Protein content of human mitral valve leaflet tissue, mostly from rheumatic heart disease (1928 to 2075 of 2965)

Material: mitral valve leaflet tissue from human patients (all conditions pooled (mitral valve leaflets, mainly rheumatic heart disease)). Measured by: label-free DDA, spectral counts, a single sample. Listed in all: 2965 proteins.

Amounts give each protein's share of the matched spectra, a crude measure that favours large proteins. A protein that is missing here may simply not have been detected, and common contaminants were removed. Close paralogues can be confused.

| Rank | Gene | Protein | Share (ppm) |
| --- | --- | --- | --- |
| 1928 | FBLIM1 | Filamin-binding LIM protein 1 | 42 |
| 1929 | SNU13 | Ribonucloprotein | 42 |
| 1930 | OAT | Ornithine aminotransferase, mitochondrial | 41 |
| 1931 | FCGR2B | Low affinity immunoglobulin gamma Fc region receptor II-b | 41 |
| 1932 | FKBP9 | Peptidyl-prolyl cis-trans isomerase FKBP9 | 41 |
| 1933 | NRBP1 | Nuclear receptor-binding protein | 41 |
| 1934 | RGN | Regucalcin | 41 |
| 1935 | NFIC | Nuclear factor 1 C-type | 41 |
| 1936 | GCA | Grancalcin | 41 |
| 1937 | PLOD1 | Procollagen-lysine,2-oxoglutarate 5-dioxygenase 1 | 41 |
| 1938 | MMAB | Corrinoid adenosyltransferase MMAB | 41 |
| 1939 | PLBD2 | Putative phospholipase B-like 2 | 41 |
| 1940 | TOMM22 | Mitochondrial import receptor subunit TOM22 homolog | 41 |
| 1941 | RIC8A | Chaperone Ric-8A | 41 |
| 1942 | PAWR | PRKC apoptosis WT1 regulator protein | 41 |
| 1943 | ERLIN1 | Erlin-1 | 41 |
| 1944 | NDUFS6 | NADH dehydrogenase [ubiquinone] iron-sulfur protein 6, mitochondrial | 41 |
| 1945 | KPNA1 | Importin subunit alpha-5 | 41 |
| 1946 | CTNNA2 | Catenin alpha-2 | 41 |
| 1947 | PROCR | Endothelial protein C receptor | 41 |
| 1948 | ACSL3 | Long-chain-fatty-acid--CoA ligase 3 | 41 |
| 1949 | EPHX2 | Bifunctional epoxide hydrolase 2 | 41 |
| 1950 | GIMAP1 | GTPase IMAP family member 1 | 41 |
| 1951 | GUSB | Beta-glucuronidase | 40 |
| 1952 | HAAO | 3-hydroxyanthranilate 3,4-dioxygenase | 40 |
| 1953 | C1RL | Complement C1r subcomponent-like protein | 40 |
| 1954 | EIF4E | Eukaryotic translation initiation factor 4E | 40 |
| 1955 | CHI3L1 | Chitinase-3-like protein 1 | 40 |
| 1956 | SNRPB2 | U2 small nuclear ribonucleoprotein B'' | 40 |
| 1957 | TSPAN8 | Tetraspanin-8 | 40 |
| 1958 | PTPRG | Receptor-type tyrosine-protein phosphatase gamma | 40 |
| 1959 | CGNL1 | Cingulin-like protein 1 | 40 |
| 1960 | NDUFB5 | NADH dehydrogenase [ubiquinone] 1 beta subcomplex subunit 5, mitochondrial | 39 |
| 1961 | TM9SF3 | Transmembrane 9 superfamily member 3 | 39 |
| 1962 | ISOC2 | Isochorismatase domain-containing protein 2 | 39 |
| 1963 | SORD | Sorbitol dehydrogenase | 39 |
| 1964 | RIDA | 2-iminobutanoate/2-iminopropanoate deaminase | 39 |
| 1965 | BAG6 | BCL2-associated athanogene 6 | 39 |
| 1966 | TATDN1 | Putative deoxyribonuclease TATDN1 | 39 |
| 1967 | AHCYL1 | S-adenosylhomocysteine hydrolase-like protein 1 | 39 |
| 1968 | LSAMP | Limbic system-associated membrane protein | 39 |
| 1969 | TXNRD2 | Thioredoxin-disulfide reductase | 39 |
| 1970 | NIPSNAP1 | Protein NipSnap homolog 1 | 39 |
| 1971 | TRIP10 | Cdc42-interacting protein 4 | 39 |
| 1972 | MAPK14 | Mitogen-activated protein kinase 14 | 39 |
| 1973 | HSPB2 | Heat shock protein beta-2 | 39 |
| 1974 | EML4 | Echinoderm microtubule-associated protein-like 4 | 39 |
| 1975 | UBTF | Nucleolar transcription factor 1 | 39 |
| 1976 | SLC3A2 | 4F2 cell-surface antigen heavy chain | 39 |
| 1977 | CACNA2D2 | Voltage-dependent calcium channel subunit alpha-2/delta-2 | 39 |
| 1978 | A0A590UK80 | Lethal(3)malignant brain tumor-like protein 1 | 39 |
| 1979 | SF3B2 | Splicing factor 3B subunit 2 | 39 |
| 1980 | C8orf82 | UPF0598 protein C8orf82 | 39 |
| 1981 | EMC2 | ER membrane protein complex subunit 2 | 39 |
| 1982 | FSTL1 | Follistatin-related protein 1 | 39 |
| 1983 | YAP1 | Transcriptional coactivator YAP1 | 39 |
| 1984 | NEK9 | Serine/threonine-protein kinase Nek9 | 39 |
| 1985 | GPC4 | Glypican-4 | 39 |
| 1986 | USP15 | Ubiquitin carboxyl-terminal hydrolase 15 | 39 |
| 1987 | TMEM126A | Transmembrane protein 126A | 39 |
| 1988 | DUT | Deoxyuridine 5'-triphosphate nucleotidohydrolase, mitochondrial | 39 |
| 1989 | VTA1 | Chromosome 6 open reading frame 55, isoform CRA_b | 39 |
| 1990 | IL33 | Interleukin-33 | 39 |
| 1991 | ANKRD2 | Ankyrin repeat domain-containing protein 2 | 39 |
| 1992 | TAP1 | Antigen peptide transporter 1 | 39 |
| 1993 | MANF | Mesencephalic astrocyte-derived neurotrophic factor | 39 |
| 1994 | HGS | Hepatocyte growth factor-regulated tyrosine kinase substrate | 39 |
| 1995 | SEPHS1 | Selenide, water dikinase 1 | 39 |
| 1996 | TRIM47 | E3 ubiquitin-protein ligase TRIM47 | 38 |
| 1997 | COX7A1 | Cytochrome c oxidase subunit 7A1, mitochondrial | 38 |
| 1998 | MYO1F | Unconventional myosin-If | 38 |
| 1999 | OAF | Out at first protein homolog | 38 |
| 2000 | HIP1 | Huntingtin-interacting protein 1 | 38 |
| 2001 | FBP1 | Fructose-1,6-bisphosphatase 1 | 38 |
| 2002 | UPF1 | Regulator of nonsense transcripts 1 | 38 |
| 2003 | MAVS | Mitochondrial antiviral-signaling protein | 37 |
| 2004 | NCEH1 | Neutral cholesterol ester hydrolase 1 | 37 |
| 2005 | EIF4A3 | RNA helicase | 37 |
| 2006 | UAP1L1 | UDP-N-acetylhexosamine pyrophosphorylase-like protein 1 | 37 |
| 2007 | CA5B | Carbonic anhydrase 5B, mitochondrial | 37 |
| 2008 | PSPC1 | Paraspeckle component 1 | 37 |
| 2009 | FCER1G | High affinity immunoglobulin epsilon receptor subunit gamma | 37 |
| 2010 | COQ7 | 5-demethoxyubiquinone hydroxylase, mitochondrial | 37 |
| 2011 | GBA1 | Lysosomal acid glucosylceramidase | 37 |
| 2012 | BIN1 | Myc box-dependent-interacting protein 1 | 37 |
| 2013 | MNDA | Myeloid cell nuclear differentiation antigen | 37 |
| 2014 | COMMD9 | COMM domain-containing protein 9 | 37 |
| 2015 | NT5DC1 | 5'-nucleotidase domain-containing protein 1 | 37 |
| 2016 | ITPR1 | Inositol 1,4,5-trisphosphate receptor | 37 |
| 2017 | ANKRD1 | Ankyrin repeat domain-containing protein 1 | 37 |
| 2018 | PIR | Pirin | 37 |
| 2019 | COLGALT1 | Procollagen galactosyltransferase 1 | 37 |
| 2020 | DNM1 | Dynamin-1 | 37 |
| 2021 | SPART | Spartin | 36 |
| 2022 | GMPS | GMP synthase [glutamine-hydrolyzing] | 36 |
| 2023 | CNPY4 | Protein canopy homolog 4 | 36 |
| 2024 | MAT2B | Methionine adenosyltransferase 2 subunit beta | 36 |
| 2025 | PCYT2 | CTP:phosphoethanolamine cytidylyltransferase | 36 |
| 2026 | ECPAS | Proteasome adapter and scaffold protein ECM29 | 36 |
| 2027 | ADPRHL1 | [Protein ADP-ribosylarginine] hydrolase-like protein 1 | 36 |
| 2028 | GRPEL1 | GrpE protein homolog 1, mitochondrial | 36 |
| 2029 | M6PR | Cation-dependent mannose-6-phosphate receptor | 36 |
| 2030 | SNX17 | Sorting nexin-17 | 36 |
| 2031 | CHMP6 | Charged multivesicular body protein 6 | 36 |
| 2032 | SHMT2 | Serine hydroxymethyltransferase, mitochondrial | 35 |
| 2033 | ALPL | Alkaline phosphatase, tissue-nonspecific isozyme | 35 |
| 2034 | MGLL | Monoglyceride lipase | 35 |
| 2035 | PIP4K2B | Phosphatidylinositol 5-phosphate 4-kinase type-2 beta | 35 |
| 2036 | GNPDA1 | Glucosamine-6-phosphate deaminase 1 | 35 |
| 2037 | ARHGAP17 | Rho GTPase-activating protein 17 | 35 |
| 2038 | ITGB3 | Integrin beta-3 | 35 |
| 2039 | ANO6 | Anoctamin | 35 |
| 2040 | FUNDC2 | FUN14 domain-containing protein 2 | 35 |
| 2041 | BTF3L4 | Transcription factor BTF3 homolog 4 | 35 |
| 2042 | SLC44A1 | Choline transporter-like protein 1 | 35 |
| 2043 | PAIP1 | Polyadenylate-binding protein-interacting protein 1 | 35 |
| 2044 | CTSA | Lysosomal protective protein | 35 |
| 2045 | PEPD | Xaa-Pro dipeptidase | 35 |
| 2046 | AIMP1 | Aminoacyl tRNA synthase complex-interacting multifunctional protein 1 | 35 |
| 2047 | FAP | Prolyl endopeptidase FAP | 34 |
| 2048 | SCGN | Secretagogin | 34 |
| 2049 | SNTA1 | Alpha-1-syntrophin | 34 |
| 2050 | COQ5 | 2-methoxy-6-polyprenyl-1,4-benzoquinol methylase, mitochondrial | 34 |
| 2051 | UBXN6 | UBX domain-containing protein 6 | 34 |
| 2052 | AOX1 | Aldehyde oxidase | 34 |
| 2053 | SEC24C | Protein transport protein Sec24C | 34 |
| 2054 | M0QZK8 | Gamma-glutamylcyclotransferase | 34 |
| 2055 | DNAJC13 | DnaJ homolog subfamily C member 13 | 34 |
| 2056 | PCK2 | Phosphoenolpyruvate carboxykinase [GTP], mitochondrial | 34 |
| 2057 | SMYD1 | Histone-lysine N-methyltransferase SMYD1 | 34 |
| 2058 | ACSS1 | Acetyl-coenzyme A synthetase 2-like, mitochondrial | 34 |
| 2059 | GPX8 | Probable glutathione peroxidase 8 | 34 |
| 2060 | ARHGEF17 | Rho guanine nucleotide exchange factor 17 | 34 |
| 2061 | RCSD1 | CapZ-interacting protein | 34 |
| 2062 | UQCRQ | Cytochrome b-c1 complex subunit 8 | 34 |
| 2063 | PACSIN3 | Protein kinase C and casein kinase substrate in neurons protein 3 | 34 |
| 2064 | RPL30 | 60S ribosomal protein L30 | 34 |
| 2065 | PCNA | Proliferating cell nuclear antigen | 33 |
| 2066 | MCFD2 | Multiple coagulation factor deficiency protein 2 | 33 |
| 2067 | RPA2 | Replication protein A 32 kDa subunit | 33 |
| 2068 | SAMM50 | Sorting and assembly machinery component 50 homolog | 33 |
| 2069 | ANK3 | Ankyrin-3 | 33 |
| 2070 | SF3B4 | Splicing factor 3B subunit 4 | 33 |
| 2071 | TNFAIP2 | Tumor necrosis factor alpha-induced protein 2 | 33 |
| 2072 | RUSF1 | RUS family member 1 | 33 |
| 2073 | ANKFY1 | Rabankyrin-5 | 33 |
| 2074 | H0YHG0 | DnaJ homolog subfamily C member 14 | 33 |
| 2075 | CYB5B | Cytochrome b5 type B | 33 |